Bub1 – Mitotic checkpoint serine/threonine-protein kinase BUB1, Mus musculus [O08901]

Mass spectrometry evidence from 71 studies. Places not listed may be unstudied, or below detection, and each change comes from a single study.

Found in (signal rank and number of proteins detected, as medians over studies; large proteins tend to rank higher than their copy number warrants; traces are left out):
- spermatocytes; #1800 of 7000 (1 study)
- gonadal white adipocytes; #2000 of 7600 (1 study)
- lung adenocarcinoma cells; #1800 of 5500 (1 study)
- full-grown oocytes; #1700 of 3800 (2 studies)
- ML-1 cells; #2300 of 7000 (1 study)
- tendon; #1400 of 2300 (1 study)
- mini-oocytes; #2400 of 6000 (1 study)
- NIH-3T3 cells; #2800 of 6800 (2 studies, 1500 to 4100)
- oocytes; #2100 of 3600 (2 studies, 2000 to 2200)
- MII oocytes; #2600 of 5200 (2 studies, 2400 to 2900)
- late 1-cell embryo; #2700 of 5200 (2 studies, 2600 to 2700)
- B16-F10 cells; #3200 of 7400 (1 study)
- late 2-cell embryo; #2700 of 5200 (2 studies, 2700 to 2800)
- posterior presomitic mesoderm; #3300 of 7400 (1 study)
- anterior presomitic mesoderm; #3400 of 7500 (1 study)
- E0771 cells; #3100 of 6000 (1 study)
- round spermatids; #3200 of 6100 (2 studies, 2800 to 3600)
- somites; #3600 of 7500 (1 study)
- testis; #3500 of 7200 (5 studies, 1200 to 3900)
- embryonic stem cells; #3100 of 5300 (19 studies, middle half 2500 to 3400)
- immortalized bone marrow-derived macrophages; #3100 of 5100 (1 study)
- gastruloids; #3300 of 5500 (1 study)
- embryo; #3300 of 5400 (2 studies)
- CD8+ T cells; #3900 of 7200 (4 studies, 2300 to 5200)
- immortalized macrophages; #3200 of 4900 (1 study)
- retinal progenitor cells; #3200 of 4700 (1 study)
- embryonic fibroblasts; #3900 of 6500 (3 studies, 3700 to 4700)
- pluripotent stem cells; #4000 of 7000 (1 study)
- MH22a cells; #3900 of 6300 (1 study)
- blood progenitor cells; #4500 of 8300 (1 study)
- head; #3800 of 5800 (1 study)
- spermatogonia; #4300 of 7300 (1 study)
- BV-2 cells; #4600 of 7100 (2 studies, 3600 to 5600)
- IMG microglial cells; #5500 of 8300 (1 study)

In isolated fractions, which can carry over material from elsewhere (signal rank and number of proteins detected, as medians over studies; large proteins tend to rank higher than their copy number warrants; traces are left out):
- E0771 LM2 cells, plasma membrane; #280 of 3300 (1 study)
- embryonic stem cells, chromatin; #1400 of 7900 (1 study)

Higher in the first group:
- anti-CD40 (40 h) vs naive — B cells purified from lymph nodes of adult C57BL/6 mice — quantified only in CD40 (n=3)
- anti-CD40 + IL-4 (40 h) vs naive — B cells purified from lymph nodes of adult C57BL/6 mice — quantified only in CD40 + IL-4 (n=3)
- anti-IgM (40 h) vs naive — B cells purified from lymph nodes of adult C57BL/6 mice — quantified only in IgM (n=3)
- anti-IgM + anti-CD40 (40 h) vs naive — B cells purified from lymph nodes of adult C57BL/6 mice — quantified only in IgM + CD40 (n=3); this study has 2 more such comparisons
- S phase vs late G1 phase — activated OT-1 CD8 T cells expanded in culture from mouse lymph nodes, fixed and sorted by cell cycle phase — 2-fold (n=3)
- G2 and M phase vs late G1 phase — activated OT-1 CD8 T cells expanded in culture from mouse lymph nodes, fixed and sorted by cell cycle phase — 2.2-fold (n=3)
- CD3/CD28 stimulation for 48 h vs not stimulated, Foxk1 knockout — CD8+ T cells from wild-type mice — quantified only in KO 48 h (n=4)
- CYLD-deficient vs wild-type, day 4 of reprogramming — mouse embryonic fibroblasts and early iPSC colonies during reprogramming with Yamanaka factors — 1.8-fold (n=3)
- epiblast-like stem cells (72 h) vs 2iL ground state — mouse E14Tg2a embryonic stem cells — 1.6-fold (n=3)
- ethanol vs untreated, in wild-type cells — mouse kidney medullary (KM) cells — quantified only in WT EtOH (n=3)
- postnatal day 5 vs day 2 — oocytes isolated from mouse ovaries — 2.3-fold (n=6)
- postnatal day 15 vs day 10 — oocytes isolated from mouse ovaries — 2.1-fold (n=6)
- round spermatids vs late diplotene spermatocytes — sorted male germ cells from mouse testis — 1.7-fold (n=3)
- zygotene vs leptotene spermatocytes — sorted male germ cells from mouse testis — 2.5-fold (n=3)

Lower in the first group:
- rapamycin vs no rapamycin, both with anti-IgM + anti-CD40 + IL-4 — primary B cells from mouse lymph nodes, activated in culture — quantified only in IgM+CD40+IL-4 (n=3)
- midostaurin (100 nM, 24 h) vs untreated — subcellular fractions of mouse Ba/F3 cells expressing FLT3-ITD in the juxtamembrane domain — 3.6-fold (n=3)
- Ctu1 knockout vs control, both with 50 nM rapamycin — mouse EPP2 pancreatic cancer cells with doxycycline-induced Cas9 — 1.6-fold (n=5)
- Elp3 knockout vs control, both with 50 nM rapamycin — mouse EPP2 pancreatic cancer cells with doxycycline-induced Cas9 — 1.9-fold (n=5)
- 50 nM rapamycin (40 h) vs DMSO in Ctu1 knockout cells — mouse EPP2 pancreatic cancer cells with doxycycline-induced Cas9 — 1.6-fold (n=5)
- 50 nM rapamycin (40 h) vs DMSO in Elp3 knockout cells — mouse EPP2 pancreatic cancer cells with doxycycline-induced Cas9 — 1.6-fold (n=5)
- 96 h vs 0 h — mouse embryonic stem cell-derived gastruloids — 1.5-fold (n=3)
- 120 h vs 0 h — mouse embryonic stem cell-derived gastruloids — 2.1-fold (n=3)
- Ndufs4 knockout vs non-targeting control — allograft tumors of mouse melanoma cells grown in C57BL/6 mice — 1.6-fold (n=4)
- 4F mini-oocytes (day 21) vs in vivo fully grown oocytes — oocyte-like cells (mini-oocytes) induced in culture from mouse embryonic stem cells vs fully grown oocytes collected from ovaries of mice — 1.7-fold (n=3)
- 8F mini-oocytes (day 21) vs in vivo fully grown oocytes — oocyte-like cells (mini-oocytes) induced in culture from mouse embryonic stem cells vs fully grown oocytes collected from ovaries of mice — 2.7-fold (n=3)
- LPS vs untreated, in ROSA control knockout cells — RAW264.7-Dox-Cas9 mouse macrophage cells with Cas9 induced by doxycycline — 2.4-fold (n=3)
- early pachytene vs zygotene spermatocytes — sorted male germ cells from mouse testis — 2.1-fold (n=3)

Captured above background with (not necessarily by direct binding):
- TurboID pull-down vs general negative control — TurboID streptavidin pull-downs from mouse embryonic fibroblast cells — 2-fold (n=5)

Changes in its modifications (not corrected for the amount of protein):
- S447 phosphorylation (O08901): HBSS starvation (1 h) vs fed DMEM, in ULK1-re-expressing cells — ULK1/ULK2 double knockout mouse embryonic fibroblasts — 1.9-fold lower (n=5)
- S447 phosphorylation (O08901): 4OHT induction of cRAF-ErT2 (2 h) vs non-induced, both with DMSO — Erk1-knockout, Erk2-null mouse embryonic stem cells expressing analogue-sensitive Erk2 Q103A and inducible cRAF-ErT2 — 2.9-fold higher (n=3)
- S447 phosphorylation (O08901): 1-NM-PP1 vs DMSO pretreatment, both with 4OHT induction — Erk1-knockout, Erk2-null mouse embryonic stem cells expressing analogue-sensitive Erk2 Q103A and inducible cRAF-ErT2 — 2.5-fold lower (n=3)
- S579 phosphorylation (O08901): 4OHT induction of cRAF-ErT2 (2 h) vs non-induced, both with DMSO — Erk1-knockout, Erk2-null mouse embryonic stem cells expressing analogue-sensitive Erk2 Q103A and inducible cRAF-ErT2 — 2.6-fold higher (n=3)
- S579 phosphorylation (O08901): day 3 vs day 1 after plating, Erk1 R84H — mouse NIH3T3 cell clones stably expressing human Erk1 — 3.8-fold lower (n=3)